**Bone morphogenetic protein 7 (BMP7) in Homo sapiens**

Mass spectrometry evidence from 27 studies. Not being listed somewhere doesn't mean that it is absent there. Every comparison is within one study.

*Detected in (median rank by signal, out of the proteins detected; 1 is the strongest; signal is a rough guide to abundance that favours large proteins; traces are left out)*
  lens capsule; rank 450 of 700 (2 studies, 340 to 570)
  LGG275 astrocytoma cells; rank 1300 of 5300 (1 study)
  NIH:OVCAR-3 cells; rank 1800 of 4900 (1 study)
  colorectal cancer organoids; rank 2100 of 6400 (1 study)
  OVSAHO cells; rank 1900 of 5000 (1 study)
  IGROV1 cells; rank 2600 of 5200 (1 study)
  cerebral organoids; rank 3200 of 7800 (1 study)
  KURAMOCHI cells; rank 3200 of 5100 (1 study)
  iPSC-derived cardiomyocytes; rank 5100 of 11000 (1 study)
  iPSC-derived retinal pigment epithelium; rank 4300 of 7600 (1 study)
  prostate cancer organoids; rank 4800 of 7100 (1 study)
  MCF7 cells; rank 5200 of 8300 (3 studies, 4400 to 5700)
  SW480 cells; rank 5600 of 8500 (1 study)
  OCI-Ly1 cells; rank 5500 of 7900 (1 study)
  T-REx-293 cells; rank 6200 of 8900 (1 study)

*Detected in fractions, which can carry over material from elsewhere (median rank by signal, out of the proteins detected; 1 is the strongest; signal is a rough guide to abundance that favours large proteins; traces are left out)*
  colorectal cancer organoids, culture medium; rank 550 of 3700 (1 study)
  SW480 cells, culture medium; rank 1400 of 5100 (1 study)

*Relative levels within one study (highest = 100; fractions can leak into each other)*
  SK-BR-3 cells 100, MCF7 cells 83, LCC2 cells 33, HCC1937 cells 23, down to HCC1954 cells 15
  MCF7 cells 100, CAL-51 cells 36, BT-20 cells 35, HCC1419 cells 32, down to SUM149PT cells 23
  NIH:OVCAR-3 cells 100, OVSAHO cells 96, KURAMOCHI cells 56, IGROV1 cells 55

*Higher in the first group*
  microsatellite stable colorectal cancer vs healthy colon, in newly synthesized secreted proteins in culture medium of patient-derived colon organoids: 6.2× (n=3)
  day 60 vs day 5 of maturation, wild type, in human iPSC-derived cardiomyocytes: 17× (n=3)
  day 4 of differentiation vs day 0 iPSCs, in human Ff-I01 iPSCs differentiated into hepatocyte-like cells in 2D culture: 2.5× (n=2)
  day 7 of differentiation vs day 0 iPSCs, in human Ff-I01 iPSCs differentiated into hepatocyte-like cells in 2D culture: 6.7× (n=3)
  day 9 of differentiation vs day 0 iPSCs, in human Ff-I01 iPSCs differentiated into hepatocyte-like cells in 2D culture: 6.7× (n=3)
  day 11 of differentiation vs day 0 iPSCs, in human Ff-I01 iPSCs differentiated into hepatocyte-like cells in 2D culture: 4.4× (n=3)
  day 13 of differentiation vs day 0 iPSCs, in human Ff-I01 iPSCs differentiated into hepatocyte-like cells in 2D culture: 2.7× (n=3)
  tamoxifen-resistant (TAMR) cells with 4-hydroxytamoxifen vs parental cells in normal medium, in human MCF7 breast cancer cells: quantified only in TAMR (n=3)
  EZH2 inhibitor vs DMSO, in human OCI-Ly7 diffuse large B cell lymphoma cells: 1.9× (n=4)
  hypoxia vs normoxia, both at pH 6.4, in human SW1222 colorectal cancer cells: 2× (n=3)
  acidic pH 6.4 vs pH 7.4, both in hypoxia, in human SW1222 colorectal cancer cells: 1.7× (n=3)

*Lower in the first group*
  20 µM E2 vs untreated, in human BT474 breast cancer cells: 2.7× (n=4)
  doxycycline-induced SPG7 E409Q vs uninduced (DMSO), in human HEK cells with inducible His-tagged SPG7: 2.3× (n=5)
  BCL2 inhibitor (72 h) vs DMSO, in human high-grade serous ovarian cancer cells: quantified only in DMSO (n=3)
  SW620 vs SW480 cells, in human SW620 colorectal adenocarcinoma cells vs human SW480 colorectal adenocarcinoma cells: 1.9× (n=3)

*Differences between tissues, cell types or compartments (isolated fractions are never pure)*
  KURAMOCHI vs OVSAHO cells, in Homo sapiens: 1.7× lower (n=6)
  KURAMOCHI vs NIHOVCAR3 cells, in Homo sapiens: 1.8× lower (n=6)
  CD44-negative GLAST-negative oligodendrocyte-like cells vs CD44-positive GLAST-positive astrocyte-like cells, in sorted cells of the IDH1-mutant astrocytoma-derived line LGG275 after growth factor withdrawal: 2.7× lower (n=3)